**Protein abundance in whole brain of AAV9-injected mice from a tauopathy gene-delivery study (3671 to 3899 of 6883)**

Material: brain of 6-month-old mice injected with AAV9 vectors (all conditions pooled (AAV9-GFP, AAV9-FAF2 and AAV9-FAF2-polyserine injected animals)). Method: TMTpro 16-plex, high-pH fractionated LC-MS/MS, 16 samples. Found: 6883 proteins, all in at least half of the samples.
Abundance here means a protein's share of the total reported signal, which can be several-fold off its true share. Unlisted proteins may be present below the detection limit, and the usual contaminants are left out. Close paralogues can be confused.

3671. Xpot (Exportin-T)  46 ppm
3672. Mrps16 (Small ribosomal subunit protein bS16m)  46 ppm
3673. Ptprn (Receptor-type tyrosine-protein phosphatase-like N)  46 ppm
3674. Tspan15 (Tetraspanin-15)  46 ppm
3675. Anp32b (Acidic leucine-rich nuclear phosphoprotein 32 family member B)  46 ppm
3676. Sash1 (SAM and SH3 domain-containing protein 1)  46 ppm
3677. Mrpl28 (Large ribosomal subunit protein bL28m)  46 ppm
3678. Gpt2 (Alanine aminotransferase 2)  46 ppm
3679. Khdrbs3 (KH domain-containing, RNA-binding, signal transduction-associated protein 3)  46 ppm
3680. Hrg (Histidine-rich glycoprotein)  46 ppm
3681. Ache (Acetylcholinesterase)  46 ppm
3682. Lynx1 (Ly-6/neurotoxin-like protein 1)  46 ppm
3683. Tmed7 (Transmembrane emp24 domain-containing protein 7)  46 ppm
3684. Nsrp1 (Nuclear speckle splicing regulatory protein 1)  46 ppm
3685. Itch (E3 ubiquitin-protein ligase Itchy)  45 ppm
3686. Pdcd10 (Programmed cell death protein 10)  45 ppm
3687. Mrps31 (Small ribosomal subunit protein mS31)  45 ppm
3688. Uchl5 (Ubiquitin carboxyl-terminal hydrolase isozyme L5)  45 ppm
3689. Tmem132a (Transmembrane protein 132A)  45 ppm
3690. Nyap1 (Neuronal tyrosine-phosphorylated phosphoinositide-3-kinase adapter 1)  45 ppm
3691. Yif1b (Protein YIF1B)  45 ppm
3692. Dhrs7b (Dehydrogenase/reductase SDR family member 7B)  45 ppm
3693. Mrpl45 (Large ribosomal subunit protein mL45)  45 ppm
3694. Ikbkb (Inhibitor of nuclear factor kappa-B kinase subunit beta)  45 ppm
3695. Glrx5 (Glutaredoxin-related protein 5, mitochondrial)  45 ppm
3696. Rbm10 (RNA-binding protein 10)  45 ppm
3697. Slc39a6 (Zinc transporter ZIP6)  45 ppm
3698. Acp2 (Lysosomal acid phosphatase)  45 ppm
3699. Nudcd2 (NudC domain-containing protein 2)  45 ppm
3700. Itih2 (Inter-alpha-trypsin inhibitor heavy chain H2)  45 ppm
3701. Mrpl44 (Large ribosomal subunit protein mL44)  45 ppm
3702. Hmgn2 (Non-histone chromosomal protein HMG-17)  45 ppm
3703. Tcf25 (Ribosome quality control complex subunit TCF25)  45 ppm
3704. Crbn (Protein cereblon)  45 ppm
3705. Oxnad1 (Oxidoreductase NAD-binding domain-containing protein 1)  45 ppm
3706. Mrps35 (Small ribosomal subunit protein mS35)  45 ppm
3707. Ppp3cc (Serine/threonine-protein phosphatase 2B catalytic subunit gamma isoform)  45 ppm
3708. Thtpa (Thiamine-triphosphatase)  45 ppm
3709. Nucb2 (Nucleobindin-2)  45 ppm
3710. Pdk1 ([Pyruvate dehydrogenase (acetyl-transferring)] kinase isozyme 1, mitochondrial)  45 ppm
3711. Ppp1r16b (Protein phosphatase 1 regulatory inhibitor subunit 16B)  45 ppm
3712. Cmtm4 (CKLF-like MARVEL transmembrane domain-containing protein 4)  45 ppm
3713. Rab5b (Ras-related protein Rab-5B)  45 ppm
3714. Hexa (Beta-hexosaminidase subunit alpha)  45 ppm
3715. Cav1 (Caveolin-1)  45 ppm
3716. Mrps9 (Small ribosomal subunit protein uS9m)  45 ppm
3717. Mtfp1 (Mitochondrial fission process protein 1)  45 ppm
3718. Mboat7 (Membrane-bound acylglycerophosphatidylinositol O-acyltransferase MBOAT7)  45 ppm
3719. Lzts3 (Leucine zipper putative tumor suppressor 3)  45 ppm
3720. Map4k4 (Mitogen-activated protein kinase kinase kinase kinase 4)  45 ppm
3721. Nras (GTPase NRas)  45 ppm
3722. Prpf38b (Pre-mRNA-splicing factor 38B)  45 ppm
3723. Alpl (Alkaline phosphatase, tissue-nonspecific isozyme)  45 ppm
3724. Zc3h7b (Zinc finger CCCH type containing 7B)  45 ppm
3725. Ankrd17 (Ankyrin repeat domain-containing protein 17)  45 ppm
3726. Edc3 (Enhancer of mRNA-decapping protein 3)  45 ppm
3727. Nsun2 (RNA cytosine C(5)-methyltransferase NSUN2)  44 ppm
3728. Camk2n1 (Calcium/calmodulin-dependent protein kinase II inhibitor 1)  44 ppm
3729. Arhgef6 (Rho guanine nucleotide exchange factor 6)  44 ppm
3730. Mtif2 (Translation initiation factor IF-2, mitochondrial)  44 ppm
3731. Cdipt (CDP-diacylglycerol--inositol 3-phosphatidyltransferase)  44 ppm
3732. Cbln1 (Cerebellin-1)  44 ppm
3733. Exog (Nuclease EXOG, mitochondrial)  44 ppm
3734. Araf (Serine/threonine-protein kinase A-Raf)  44 ppm
3735. Upf3b (UPF3 regulator of nonsense transcripts homolog B (yeast))  44 ppm
3736. Becn1 (Beclin-1)  44 ppm
3737. Pcbp3 (Poly(rC)-binding protein 3)  44 ppm
3738. Tmed4 (Transmembrane emp24 domain-containing protein 4)  44 ppm
3739. Ccdc51 (Mitochondrial potassium channel)  44 ppm
3740. Gng7 (Guanine nucleotide-binding protein G(I)/G(S)/G(O) subunit gamma-7)  44 ppm
3741. Rars2 (Probable arginine--tRNA ligase, mitochondrial)  44 ppm
3742. Bod1l (Biorientation of chromosomes in cell division protein 1-like 1)  44 ppm
3743. Shisa6 (Protein shisa-6)  44 ppm
3744. Stx16 (Syntaxin-16)  44 ppm
3745. Tm9sf4 (Transmembrane 9 superfamily member 4)  44 ppm
3746. Cyp2d22 (Cytochrome P450)  44 ppm
3747. Kdsr (3-ketodihydrosphingosine reductase)  44 ppm
3748. Scrib (Protein scribble homolog)  44 ppm
3749. Pdlim4 (PDZ and LIM domain protein 4)  44 ppm
3750. Supt6h (Transcription elongation factor SPT6)  44 ppm
3751. Igkc (Immunoglobulin kappa constant)  44 ppm
3752. Strada (STE20-related kinase adapter protein alpha)  44 ppm
3753. Kiaa1549 (UPF0606 protein KIAA1549)  44 ppm
3754. Nudt2 (Bis(5'-nucleosyl)-tetraphosphatase [asymmetrical])  44 ppm
3755. Cd99l2 (CD99 antigen-like protein 2)  44 ppm
3756. Chd2 (Chromodomain-helicase-DNA-binding protein 2)  44 ppm
3757. Sdhd (Succinate dehydrogenase [ubiquinone] cytochrome b small subunit, mitochondrial)  44 ppm
3758. Smap (Small acidic protein)  44 ppm
3759. Pcid2 (PCI domain-containing protein 2)  44 ppm
3760. Sf3a2 (Splicing factor 3A subunit 2)  44 ppm
3761. Maged1 (Melanoma-associated antigen D1)  44 ppm
3762. Nudt12 (NAD-capped RNA hydrolase NUDT12)  43 ppm
3763. Tspan2 (Tetraspanin-2)  43 ppm
3764. Gldc (Glycine dehydrogenase (decarboxylating), mitochondrial)  43 ppm
3765. Sntb1 (Beta-1-syntrophin)  43 ppm
3766. Arap1 (Arf-GAP with Rho-GAP domain, ANK repeat and PH domain-containing protein 1)  43 ppm
3767. Ube2q1 (Ubiquitin-conjugating enzyme E2 Q1)  43 ppm
3768. Rbm4 (RNA-binding protein 4)  43 ppm
3769. Itih5 (Inter-alpha-trypsin inhibitor heavy chain H5)  43 ppm
3770. Rps21 (Small ribosomal subunit protein eS21)  43 ppm
3771. Mrs2 (Magnesium transporter MRS2 homolog, mitochondrial)  43 ppm
3772. Pcdh17 (Protocadherin 17)  43 ppm
3773. Shoc2 (Leucine-rich repeat protein SHOC-2)  43 ppm
3774. Fam241b (Protein FAM241B)  43 ppm
3775. Arsa (Arylsulfatase A)  43 ppm
3776. Bag2 (BAG family molecular chaperone regulator 2)  43 ppm
3777. Scpep1 (Retinoid-inducible serine carboxypeptidase)  43 ppm
3778. Ddx3y (ATP-dependent RNA helicase DDX3Y)  43 ppm
3779. Clec2l (C-type lectin domain family 2 member L)  43 ppm
3780. Gemin5 (Gem-associated protein 5)  43 ppm
3781. Mrpl12 (Large ribosomal subunit protein bL12m)  43 ppm
3782. Anpep (Aminopeptidase N)  43 ppm
3783. Trappc2 (Trafficking protein particle complex subunit 2)  43 ppm
3784. Clcc1 (Chloride channel CLIC-like protein 1)  43 ppm
3785. Zfyve9 (Zinc finger FYVE domain-containing protein)  43 ppm
3786. Tdrd7 (Tudor domain-containing protein 7)  43 ppm
3787. Slitrk1 (SLIT and NTRK-like protein 1)  43 ppm
3788. Kank4 (KN motif and ankyrin repeat domain-containing protein 4)  43 ppm
3789. Nup107 (Nuclear pore complex protein Nup107)  43 ppm
3790. Gjc3 (Gap junction gamma-3 protein)  43 ppm
3791. Ppox (Protoporphyrinogen oxidase)  43 ppm
3792. Abcc8 (ATP-binding cassette sub-family C member 8)  43 ppm
3793. Bpnt2 (Golgi-resident adenosine 3',5'-bisphosphate 3'-phosphatase)  43 ppm
3794. Eif2b5 (Translation initiation factor eIF2B subunit epsilon)  43 ppm
3795. Hdac1 (Histone deacetylase 1)  43 ppm
3796. Sdc3 (Syndecan-3)  43 ppm
3797. Fxr2 (RNA-binding protein FXR2)  42 ppm
3798. Bnip1 (Vesicle transport protein SEC20)  42 ppm
3799. Nipsnap3b (Protein NipSnap homolog 3B)  42 ppm
3800. Kcnc1 (Voltage-gated potassium channel KCNC1)  42 ppm
3801. Ptpmt1 (Phosphatidylglycerophosphatase and protein-tyrosine phosphatase 1)  42 ppm
3802. Mfge8 (Lactadherin)  42 ppm
3803. Mvd (Diphosphomevalonate decarboxylase)  42 ppm
3804. S100a13 (Protein S100-A13)  42 ppm
3805. Mtus2 (Microtubule-associated tumor suppressor candidate 2 homolog)  42 ppm
3806. Micall1 (MICAL-like protein 1)  42 ppm
3807. Emb (Embigin)  42 ppm
3808. Hist2h2aa1/H2ac20 (Histone H2A type 2-A)  42 ppm
3809. Trp53i11 (Tumor protein p53-inducible protein 11)  42 ppm
3810. Zw10 (Centromere/kinetochore protein zw10 homolog)  42 ppm
3811. Ston2 (Stonin-2)  42 ppm
3812. Fut8 (Alpha-(1,6)-fucosyltransferase)  42 ppm
3813. Syap1 (Synapse-associated protein 1)  42 ppm
3814. GOLGA7B (Golgin subfamily A member 7B)  42 ppm
3815. Dennd5a (DENN domain-containing protein 5A)  42 ppm
3816. Pde4a (3',5'-cyclic-AMP phosphodiesterase 4A)  42 ppm
3817. Irf2bp2 (Interferon regulatory factor 2-binding protein 2)  42 ppm
3818. Rap2c (Ras-related protein Rap-2c)  42 ppm
3819. Glrx (Glutaredoxin-1)  42 ppm
3820. Rgs10 (Regulator of G-protein signaling 10)  42 ppm
3821. Glb1 (Beta-galactosidase)  42 ppm
3822. Prmt8 (Protein arginine N-methyltransferase 8)  42 ppm
3823. Clic6 (Chloride intracellular channel protein 6)  42 ppm
3824. Astn2 (Astrotactin-2)  42 ppm
3825. Erlec1 (Endoplasmic reticulum lectin 1)  42 ppm
3826. Tubg2 (Tubulin gamma-2 chain)  42 ppm
3827. Hscb (Iron-sulfur cluster co-chaperone protein HscB)  42 ppm
3828. Ankrd63 (Ankyrin repeat domain-containing protein 63)  42 ppm
3829. Ralb (Ras-related protein Ral-B)  42 ppm
3830. Kndc1 (Kinase non-catalytic C-lobe domain-containing protein 1)  42 ppm
3831. Pank2 (Pantothenate kinase 2, mitochondrial)  42 ppm
3832. Pnpla6 (Patatin-like phospholipase domain-containing protein 6)  42 ppm
3833. Serac1 (Protein SERAC1)  42 ppm
3834. Mfap1b/Mfap1a (Microfibrillar-associated protein 1B)  42 ppm
3835. Vps28 (Vacuolar protein sorting-associated protein 28 homolog)  42 ppm
3836. Mcur1 (Mitochondrial calcium uniporter regulator 1)  42 ppm
3837. C1qtnf4 (Complement C1q tumor necrosis factor-related protein 4)  42 ppm
3838. Map6d1 (MAP6 domain-containing protein 1)  42 ppm
3839. Taf15 (TAF15 RNA polymerase II, TATA box binding protein (TBP)-associated factor)  42 ppm
3840. Fnbp4 (Formin-binding protein 4)  42 ppm
3841. Srrm1 (Serine/arginine repetitive matrix protein 1)  42 ppm
3842. Eif3m (Eukaryotic translation initiation factor 3 subunit M)  42 ppm
3843. Rusf1 (RUS family member 1)  42 ppm
3844. Scly (Selenocysteine lyase)  42 ppm
3845. Get4 (Golgi to ER traffic protein 4 homolog)  42 ppm
3846. Polr2m (Polymerase (RNA) II (DNA directed) polypeptide M)  42 ppm
3847. S100a5 (Protein S100-A5)  42 ppm
3848. Fgfr1op2 (FGFR1 oncogene partner 2 homolog)  42 ppm
3849. Fyttd1 (UAP56-interacting factor)  42 ppm
3850. Tbc1d13 (TBC1 domain family member 13)  42 ppm
3851. Mrpl19 (Large ribosomal subunit protein bL19m)  42 ppm
3852. Prrt3 (Proline-rich transmembrane protein 3)  41 ppm
3853. Cpeb2 (Cytoplasmic polyadenylation element-binding protein 2)  41 ppm
3854. Serinc5 (Serine incorporator 5)  41 ppm
3855. Arxes2/Arxes1 (Adipocyte-related X-chromosome expressed sequence 2)  41 ppm
3856. Atp8a2 (Phospholipid-transporting ATPase IB)  41 ppm
3857. Rin1 (Ras and Rab interactor 1)  41 ppm
3858. Nanp (N-acylneuraminate-9-phosphatase)  41 ppm
3859. Ssr4 (Translocon-associated protein subunit delta)  41 ppm
3860. Rbm17 (Splicing factor 45)  41 ppm
3861. Bcl2l13 (Bcl-2-like protein 13)  41 ppm
3862. Eif2b1 (Translation initiation factor eIF2B subunit alpha)  41 ppm
3863. Ano8 (Anoctamin-8)  41 ppm
3864. Necab1 (N-terminal EF-hand calcium-binding protein 1)  41 ppm
3865. Mcam (Cell surface glycoprotein MUC18)  41 ppm
3866. Skic8 (Superkiller complex protein 8)  41 ppm
3867. C9orf72 (Guanine nucleotide exchange factor C9orf72 homolog)  41 ppm
3868. Olfm2 (Noelin-2)  41 ppm
3869. Nedd8 (Ubiquitin-like protein NEDD8)  41 ppm
3870. Galnt16 (Polypeptide N-acetylgalactosaminyltransferase 16)  41 ppm
3871. Trank1 (TPR and ankyrin repeat-containing protein 1)  41 ppm
3872. Ccs (Copper chaperone for superoxide dismutase)  41 ppm
3873. Ctif (CBP80/20-dependent translation initiation factor)  41 ppm
3874. Grk6 (G protein-coupled receptor kinase 6)  41 ppm
3875. Mrps28 (Small ribosomal subunit protein bS1m)  41 ppm
3876. Mycbp (c-Myc-binding protein)  41 ppm
3877. Gramd1b (Protein Aster-B)  41 ppm
3878. Sumo2 (Small ubiquitin-related modifier 2)  41 ppm
3879. Elavl2 (ELAV-like protein 2)  41 ppm
3880. Spag1 (Sperm-associated antigen 1)  41 ppm
3881. Tmed8 (Protein TMED8)  41 ppm
3882. Dnmt1 (DNA (cytosine-5)-methyltransferase 1)  41 ppm
3883. Spg21 (Maspardin)  41 ppm
3884. Zc3h18 (Zinc finger CCCH domain-containing protein 18)  41 ppm
3885. Mars2 (Methionine--tRNA ligase, mitochondrial)  41 ppm
3886. Ttyh2 (Protein tweety homolog 2)  41 ppm
3887. Stau2 (Double-stranded RNA-binding protein Staufen homolog 2)  41 ppm
3888. Mtmr10 (Myotubularin-related protein 10)  41 ppm
3889. Celf6 (CUGBP Elav-like family member 6)  41 ppm
3890. Exoc6 (Exocyst complex component 6)  41 ppm
3891. Sntb2 (Beta-2-syntrophin)  41 ppm
3892. Phactr3 (Phosphatase and actin regulator 3)  41 ppm
3893. Syt5 (Synaptotagmin-5)  41 ppm
3894. Ube2i (SUMO-conjugating enzyme UBC9)  41 ppm
3895. Skic2 (Superkiller complex protein 2)  40 ppm
3896. Slc6a3 (Sodium-dependent dopamine transporter)  40 ppm
3897. Shisa9 (Protein shisa-9)  40 ppm
3898. Hdhd5 (Haloacid dehalogenase-like hydrolase domain-containing 5)  40 ppm
3899. Abtb3 (Ankyrin repeat- and BTB/POZ domain-containing protein 3)  40 ppm